## SAUSA300_0349 DUF1398 domain-containing protein in Staphylococcus aureus

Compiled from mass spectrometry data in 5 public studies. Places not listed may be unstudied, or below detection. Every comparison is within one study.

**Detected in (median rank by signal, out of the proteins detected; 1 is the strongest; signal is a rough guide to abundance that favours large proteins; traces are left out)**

  cultured cells — rank 720 of 1600 (4 studies, 310 to 1100)

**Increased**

  500 µM 2,2-dipyridyl (6 h) vs untreated — Staphylococcus aureus USA300 LAC wild-type cells grown in TSB — 2.4x (n=3)
  6 µM L15 (5 h) vs DMSO — Staphylococcus aureus USA300 Lac (JE2) cells — 2.5x (n=4)

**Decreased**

  6 h vs 3 h of growth — cells of Staphylococcus aureus USA300 LAC grown in TSB — 1.5x (n=4)
  16 h vs 3 h of growth — cells of Staphylococcus aureus USA300 LAC grown in TSB — 1.8x (n=4)
  growth on bovine serum vs growth on BHI — Staphylococcus aureus JE2 (MRSA) cultures grown on agar — 5.6x (n=5)
  growth in milk vs growth on BHI — Staphylococcus aureus JE2 (MRSA) cultures grown on agar — 4.3x (n=5)

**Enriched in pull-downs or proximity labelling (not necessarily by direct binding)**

  3 µM L15 probe vs DMSO — Staphylococcus aureus USA300 Lac (JE2) cells, UV-irradiated, biotin-clicked and streptavidin-enriched — 2.4x (n=4)
  6 µM L15 probe vs DMSO — Staphylococcus aureus USA300 Lac (JE2) cells, UV-irradiated, biotin-clicked and streptavidin-enriched — 4x (n=4)